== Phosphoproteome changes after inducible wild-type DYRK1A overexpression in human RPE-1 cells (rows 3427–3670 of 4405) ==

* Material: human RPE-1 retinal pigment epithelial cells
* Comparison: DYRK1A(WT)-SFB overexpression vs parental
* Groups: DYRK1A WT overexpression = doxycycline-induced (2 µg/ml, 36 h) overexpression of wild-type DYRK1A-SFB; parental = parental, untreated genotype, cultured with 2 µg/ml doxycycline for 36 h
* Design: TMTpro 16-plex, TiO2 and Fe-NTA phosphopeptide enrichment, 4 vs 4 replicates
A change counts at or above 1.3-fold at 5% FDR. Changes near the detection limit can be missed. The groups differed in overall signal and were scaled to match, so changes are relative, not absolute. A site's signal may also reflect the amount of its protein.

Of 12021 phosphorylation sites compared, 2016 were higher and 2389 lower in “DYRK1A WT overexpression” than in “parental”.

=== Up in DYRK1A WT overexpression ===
* GPATCH2L S86 [Q9NWQ4] | 1.4x, 4/4 agree
* PDHA1 S293 [P08559] | 1.4x, 4/4 agree
* PPP1R18 S195 [Q6NYC8] | 1.4x, 4/4 agree
* PURB S304 [Q96QR8] | 1.4x, 4/4 agree
* SMN2 S28 [B4DP61] | 1.4x, 4/4 agree
* SRRM2 S1404 [Q9UQ35] | 1.4x, 4/4 agree
* CHMP6 T130 [Q96FZ7] | 1.4x, 4/4 agree
* LIMA1 S369 [Q9UHB6] | 1.4x, 4/4 agree
* SSH2 T1422 [Q76I76] | 1.4x, 4/4 agree
* PEX1 S1211 [O43933] | 1.4x, 4/4 agree
* ARHGAP10 S591 [A1A4S6] | 1.4x, 4/4 agree
* C1orf2 S11 [Q96AD8] | 1.4x, 4/4 agree
* MYOF S731 [Q9NZM1] | 1.4x, 4/4 agree
* DOCK6 S176 [Q96HP0] | 1.4x, 4/4 agree
* RAB11FIP5 S307 [Q9BXF6] | 1.4x, 4/4 agree
* XRN2 S487 [Q9H0D6] | 1.4x, 4/4 agree
* SNTB1 S87 [Q13884] | 1.4x, 4/4 agree
* RIC1 S1017 [Q4ADV7] | 1.4x, 4/4 agree
* WNK1 S2032 [Q9H4A3] | 1.4x, 4/4 agree
* PDXDC1 S786 [Q6P996] | 1.4x, 4/4 agree
* NCOA7 S211 [Q8NI08] | 1.4x, 4/4 agree
* NHSL3 S421 [Q9P206] | 1.4x, 4/4 agree
* ZNF655 S12 [Q8N720] | 1.4x, 4/4 agree
* CDK9 T186 [P50750] | 1.4x, 4/4 agree
* RREB1 S244 [A0A087X055] | 1.4x, 4/4 agree
* TCEA1 S114 [A0A1W2PRL9] | 1.4x, 4/4 agree
* ABLIM3 S379 [O94929] | 1.4x, 4/4 agree
* SRRM2 S1083 [Q9UQ35] | 1.4x, 4/4 agree
* LMTK2 S886 [Q8IWU2] | 1.4x, 4/4 agree
* CDC42EP1 S101 [Q00587] | 1.4x, 4/4 agree
* UBAP2L S116 [Q14157] | 1.4x, 4/4 agree
* TTYH3 S437 [Q9C0H2] | 1.4x, 4/4 agree
* LSG1 S97 [Q9H089] | 1.4x, 4/4 agree
* IRS2 S391 [Q9Y4H2] | 1.4x, 4/4 agree
* NUFIP2 S692 [Q7Z417] | 1.4x, 4/4 agree
* FASN S63 [P49327] | 1.4x, 4/4 agree
* ZSWIM8 S53 [A7E2V4] | 1.4x, 4/4 agree
* EPB41L3 T401 [Q9Y2J2] | 1.4x, 4/4 agree
* HOMEZ T451 [Q8IX15] | 1.4x, 4/4 agree
* CTTNBP2NL S563 [Q9P2B4] | 1.4x, 4/4 agree
* NAV1 S296 [Q8NEY1] | 1.4x, 4/4 agree
* TRPM7 S1569 [Q96QT4] | 1.4x, 4/4 agree
* SORBS1 S89 [Q9BX66] | 1.4x, 4/4 agree
* SCAP S448 [A0A0A0MTG6] | 1.4x, 4/4 agree
* ESYT2 S761 [A0FGR8] | 1.4x, 4/4 agree
* RAB11FIP5 T305 [Q9BXF6] | 1.4x, 4/4 agree
* APC S2244 [P25054] | 1.4x, 4/4 agree
* EYA4 S361 [O95677] | 1.4x, 4/4 agree
* PRPSAP2 T5 [O60256] | 1.4x, 4/4 agree
* BAIAP2 T340 [Q9UQB8] | 1.4x, 4/4 agree
* USP20 S304 [Q9Y2K6] | 1.4x, 4/4 agree
* SSR3 S105 [Q9UNL2] | 1.4x, 4/4 agree
* ZDHHC8 S526 [Q9ULC8] | 1.4x, 4/4 agree
* DNAJC6 S566 [O75061] | 1.4x, 4/4 agree
* RETREG2 S385 [Q8NC44] | 1.4x, 4/4 agree
* SAMD8 S13 [A0A0A0MRR2] | 1.4x, 4/4 agree
* SRRM2 S1693 [Q9UQ35] | 1.4x, 4/4 agree
* C1orf21 S95 [Q9H246] | 1.4x, 4/4 agree
* BACE1 S498 [P56817] | 1.4x, 4/4 agree
* NUP88 T525 [Q99567] | 1.4x, 4/4 agree
* HDLBP S667 [Q00341] | 1.4x, 4/4 agree
* UBAP2L S454 [Q14157] | 1.4x, 4/4 agree
* ABCC1 S921 [P33527] | 1.4x, 4/4 agree
* DAGLB S579 [Q8NCG7] | 1.4x, 4/4 agree
* NPDC1 S229 [Q9NQX5] | 1.4x, 4/4 agree
* PDLIM4 S112 [P50479] | 1.4x, 4/4 agree
* SLC12A4 S56 [Q9UP95] | 1.4x, 4/4 agree
* OSTM1 S325 [Q86WC4] | 1.4x, 4/4 agree
* AMPD2 S22 [Q01433] | 1.4x, 4/4 agree
* BAIAP2 T360 [Q9UQB8] | 1.4x, 4/4 agree
* MED24 S873 [O75448] | 1.4x, 4/4 agree
* DOCK7 S180 [Q96N67] | 1.4x, 4/4 agree
* CREBBP S2063 [Q92793] | 1.4x, 4/4 agree
* CAMK2G S419 [Q13555] | 1.4x, 4/4 agree
* ZEB2 S525 [A0A1B0GWI0] | 1.4x, 4/4 agree
* PLEC S1721 [Q15149] | 1.4x, 4/4 agree
* SMAD3 T132 [P84022] | 1.4x, 4/4 agree
* TNS1 S1228 [Q9HBL0] | 1.4x, 4/4 agree
* SETD2 T1853 [Q9BYW2] | 1.4x, 4/4 agree
* MYO18A S1640 [Q92614] | 1.4x, 4/4 agree
* F11R S276 [A0A087WY82] | 1.4x, 4/4 agree
* PSEN1 S275 [E7ES96] | 1.4x, 4/4 agree
* AKAP13 S1900 [Q12802] | 1.4x, 4/4 agree
* FLNA S860 [P21333] | 1.4x, 4/4 agree
* DOCK7 S440 [Q96N67] | 1.4x, 4/4 agree
* FLNA S2128 [P21333] | 1.4x, 4/4 agree
* FAT1 S4476 [Q14517] | 1.4x, 4/4 agree
* BOD1L1 T2956 [Q8NFC6] | 1.4x, 4/4 agree
* AHNAK2 S281 [Q8IVF2] | 1.4x, 4/4 agree
* VEPH1 S355 [Q14D04] | 1.4x, 4/4 agree
* RNF6 S191 [Q9Y252] | 1.4x, 4/4 agree
* RCC1 S11 [P18754] | 1.4x, 4/4 agree
* BCLAF1 S222 [Q9NYF8] | 1.4x, 4/4 agree
* PRICKLE2 S753 [Q7Z3G6] | 1.4x, 4/4 agree
* PELP1 S743 [Q8IZL8] | 1.4x, 4/4 agree
* STX7 T79 [O15400] | 1.4x, 4/4 agree
* ATP8B2 S1175 [P98198] | 1.4x, 4/4 agree
* RERE S679 [Q9P2R6] | 1.4x, 4/4 agree
* ADAM9 Y778 [Q13443] | 1.4x, 4/4 agree
* SRPK2 T492 [P78362] | 1.4x, 4/4 agree
* STRN S245 [O43815] | 1.4x, 4/4 agree
* ATF7 S100 [P17544] | 1.4x, 4/4 agree
* EIF3A S584 [Q14152] | 1.4x, 4/4 agree
* PAWR S233 [Q96IZ0] | 1.4x, 4/4 agree
* LARP4B S736 [Q92615] | 1.4x, 4/4 agree
* SRRM2 T2409 [Q9UQ35] | 1.4x, 4/4 agree
* WDR55 S14 [Q9H6Y2] | 1.4x, 4/4 agree
* RRAS S201 [P10301] | 1.4x, 4/4 agree
* LEMD3 S140 [Q9Y2U8] | 1.4x, 4/4 agree
* SRRM2 S2581 [Q9UQ35] | 1.4x, 4/4 agree
* RB1CC1 S624 [Q8TDY2] | 1.4x, 4/4 agree
* SHANK2 S963 [Q9UPX8] | 1.4x, 4/4 agree
* PRPSAP2 S227 [O60256] | 1.4x, 4/4 agree
* TGFB1I1 S164 [O43294] | 1.4x, 4/4 agree
* PHF12 T671 [Q96QT6] | 1.4x, 4/4 agree
* NOP2 S58 [P46087] | 1.4x, 4/4 agree
* TMEM11 S13 [P17152] | 1.4x, 4/4 agree
* TRAFD1 S327 [O14545] | 1.4x, 4/4 agree
* CDC42BPA S1654 [Q5VT25] | 1.4x, 4/4 agree
* HELZ S1741 [P42694] | 1.4x, 4/4 agree
* PARD3B S1009 [A0A087WZG6] | 1.4x, 4/4 agree
* MAP1A S1797 [P78559] | 1.4x, 4/4 agree

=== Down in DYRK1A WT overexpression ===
* CENPJ S265 [F6VUX8] | 1.6x, 4/4 agree
* DENND1A S473 [Q8TEH3] | 1.6x, 4/4 agree
* POU2F1 S447 [P14859] | 1.6x, 4/4 agree
* IRF2BPL S69 [Q9H1B7] | 1.6x, 4/4 agree
* RBM14 S256 [Q96PK6] | 1.6x, 4/4 agree
* VIM T458 [P08670] | 1.6x, 4/4 agree
* ZFYVE28 S392 [Q9HCC9] | 1.6x, 4/4 agree
* MYLK S365 [Q15746] | 1.6x, 4/4 agree
* H2AX Y143 [P16104] | 1.6x, 4/4 agree
* TJP2 S244 [Q9UDY2] | 1.6x, 4/4 agree
* RNF214 S15 [Q8ND24] | 1.6x, 4/4 agree
* MAPK1IP1L S2 [Q8NDC0] | 1.6x, 4/4 agree
* COBLL1 S917 [Q53SF7] | 1.6x, 4/4 agree
* UBAP2L S470 [Q14157] | 1.6x, 4/4 agree
* BUD13 S127 [Q9BRD0] | 1.6x, 4/4 agree
* PRRC2A S2113 [P48634] | 1.6x, 4/4 agree
* HAUS6 T823 [Q7Z4H7] | 1.6x, 4/4 agree
* MDC1 S793 [Q14676] | 1.6x, 4/4 agree
* MANBAL S72 [Q9NQG1] | 1.6x, 4/4 agree
* NHSL3 T162 [Q9P206] | 1.6x, 4/4 agree
* NRP1 S918 [O14786] | 1.6x, 4/4 agree
* ZNF318 S464 [Q5VUA4] | 1.6x, 4/4 agree
* AHNAK S135 [Q09666] | 1.6x, 4/4 agree
* PARP14 S33 [Q460N5] | 1.6x, 4/4 agree
* CCDC9B S193 [Q6ZUT6] | 1.6x, 4/4 agree
* ZNF512B T852 [Q96KM6] | 1.6x, 4/4 agree
* JAM2 S286 [P57087] | 1.6x, 4/4 agree
* SETD8 S50 [C9JKQ0] | 1.6x, 4/4 agree
* SIPA1L1 S1508 [O43166] | 1.6x, 4/4 agree
* SMTN T360 [P53814] | 1.6x, 4/4 agree
* MAML2 S175 [Q8IZL2] | 1.6x, 4/4 agree
* SYNM S653 [O15061] | 1.6x, 4/4 agree
* JADE1 S89 [Q6IE81] | 1.6x, 4/4 agree
* SRSF6 S119 [Q13247] | 1.6x, 4/4 agree
* FMN2 S317 [Q9NZ56] | 1.6x, 4/4 agree
* PLCB3 T925 [Q01970] | 1.6x, 4/4 agree
* NFIB S262 [O00712] | 1.6x, 4/4 agree
* KPNA6 S6 [O60684] | 1.6x, 4/4 agree
* SAC3D1 S402 [A6NKF1] | 1.6x, 4/4 agree
* CASP3 S7 [P42574] | 1.6x, 4/4 agree
* DST S1382 [Q03001] | 1.6x, 4/4 agree
* RBMX S141 [P38159] | 1.6x, 4/4 agree
* ZDHHC23 S252 [Q8IYP9] | 1.6x, 4/4 agree
* ZNF638 S1667 [Q14966] | 1.6x, 4/4 agree
* FAM133B S82 [Q5BKY9] | 1.6x, 4/4 agree
* ZMYM4 T217 [Q5VZL5] | 1.6x, 4/4 agree
* ZNF592 S460 [Q92610] | 1.6x, 4/4 agree
* ARHGAP29 S1019 [Q52LW3] | 1.6x, 4/4 agree
* HSPA8 S2 [P11142] | 1.6x, 4/4 agree
* CDK16 S153 [Q00536] | 1.6x, 4/4 agree
* SYNM S1435 [O15061] | 1.6x, 4/4 agree
* FOXJ3 S223 [Q9UPW0] | 1.6x, 4/4 agree
* CYLD S418 [Q9NQC7] | 1.6x, 4/4 agree
* RNASEH2A S298 [O75792] | 1.6x, 4/4 agree
* ZC3H14 S135 [Q6PJT7] | 1.6x, 4/4 agree
* HMGA1 S102 and/or S103 [P17096] | 1.6x, 4/4 agree
* SEC16A S1069 [O15027] | 1.6x, 4/4 agree
* CHAMP1 S472 [Q96JM3] | 1.6x, 4/4 agree
* CARHSP1 S30 [Q9Y2V2] | 1.6x, 4/4 agree
* JMJD1C S652 [Q15652] | 1.6x, 4/4 agree
* INTS9 S572 [Q9NV88] | 1.6x, 4/4 agree
* RANBP2 S2263 [P49792] | 1.6x, 4/4 agree
* ZBTB38 S130 [Q8NAP3] | 1.6x, 4/4 agree
* NUP93 T766 [Q8N1F7] | 1.6x, 4/4 agree
* RANBP3 S35 [Q9H6Z4] | 1.6x, 4/4 agree
* HIVEP2 T926 [P31629] | 1.6x, 4/4 agree
* NEK4 S563 [P51957] | 1.6x, 4/4 agree
* TJP2 S192 and/or S196 [Q9UDY2] | 1.6x, 4/4 agree
* ANKRD26 S489 [Q9UPS8] | 1.6x, 4/4 agree
* C16orf74 T44 [Q96GX8] | 1.6x, 4/4 agree
* ANKLE2 S268 [Q86XL3] | 1.6x, 4/4 agree
* CLCC1 S532 [Q96S66] | 1.5x, 4/4 agree
* TNIP1 S403 [Q15025] | 1.5x, 4/4 agree
* SORBS3 S530 [O60504] | 1.5x, 4/4 agree
* PKN1 S372 [Q16512] | 1.5x, 4/4 agree
* NFYA S326 [P23511] | 1.5x, 4/4 agree
* OSBPL3 S262 [Q9H4L5] | 1.5x, 4/4 agree
* KMT2A S750 [Q03164] | 1.5x, 4/4 agree
* HECTD1 S1571 [Q9ULT8] | 1.5x, 4/4 agree
* OCIAD1 S108 [Q9NX40] | 1.5x, 4/4 agree
* SH3PXD2A S944 [H0Y507] | 1.5x, 4/4 agree
* DEAF1 S176 [O75398] | 1.5x, 4/4 agree
* NUP93 S75 [Q8N1F7] | 1.5x, 4/4 agree
* WDTC1 S662 [Q8N5D0] | 1.5x, 4/4 agree
* KLC4 S460 [Q9NSK0] | 1.5x, 4/4 agree
* RPRD2 S1099 [Q5VT52] | 1.5x, 4/4 agree
* ARHGAP27 S466 [Q6ZUM4] | 1.5x, 4/4 agree
* SIRT2 S368 [Q8IXJ6] | 1.5x, 4/4 agree
* ZBTB40 S728 [Q9NUA8] | 1.5x, 4/4 agree
* ELK3 S396 [P41970] | 1.5x, 4/4 agree
* FKBP1A S9 [P62942] | 1.5x, 4/4 agree
* UBA1 S4 [P22314] | 1.5x, 4/4 agree
* BRD4 S1117 [O60885] | 1.5x, 4/4 agree
* COPS8 S175 [Q99627] | 1.5x, 4/4 agree
* MYH10 S1939 [P35580] | 1.5x, 4/4 agree
* AHNAK S5031 [Q09666] | 1.5x, 4/4 agree
* SPATA33 S35 [Q96N06] | 1.5x, 4/4 agree
* RBMX2 S314 [Q9Y388] | 1.5x, 4/4 agree
* RALGAPA1 S861 [Q6GYQ0] | 1.5x, 4/4 agree
* HDAC4 S246 [P56524] | 1.5x, 4/4 agree
* NAV2 S1457 and/or S1461 and/or S1465 [A0A0A0MTL4] | 1.5x, 4/4 agree
* PHF8 S120 [Q9UPP1] | 1.5x, 4/4 agree
* NEK3 S355 [P51956] | 1.5x, 4/4 agree
* GLYR1 S130 [Q49A26] | 1.5x, 4/4 agree
* SH3BP5L S362 [Q7L8J4] | 1.5x, 4/4 agree
* MATR3 T150 [P43243] | 1.5x, 4/4 agree
* NCOA5 S9 [Q9HCD5] | 1.5x, 4/4 agree
* BUD13 S139 [Q9BRD0] | 1.5x, 4/4 agree
* CASP7 S37 [P55210] | 1.5x, 4/4 agree
* ZFYVE19 S354 [Q96K21] | 1.5x, 4/4 agree
* NASP S321 [P49321] | 1.5x, 4/4 agree
* POM121 T104 [Q96HA1] | 1.5x, 4/4 agree
* LARP1 S1058 [Q6PKG0] | 1.5x, 4/4 agree
* MYBBP1A S1163 [Q9BQG0] | 1.5x, 4/4 agree
* ARFGAP2 S368 [Q8N6H7] | 1.5x, 4/4 agree
* BUD13 T123 [Q9BRD0] | 1.5x, 4/4 agree
* LMNB2 S37 [Q03252] | 1.5x, 4/4 agree
* ERC1 T188 [Q8IUD2] | 1.5x, 4/4 agree
* SMARCC1 T335 [Q92922] | 1.5x, 4/4 agree
* PHF2 S905 [O75151] | 1.5x, 4/4 agree
* ZBTB38 S307 [Q8NAP3] | 1.5x, 4/4 agree
* TJP2 S978 [Q9UDY2] | 1.5x, 4/4 agree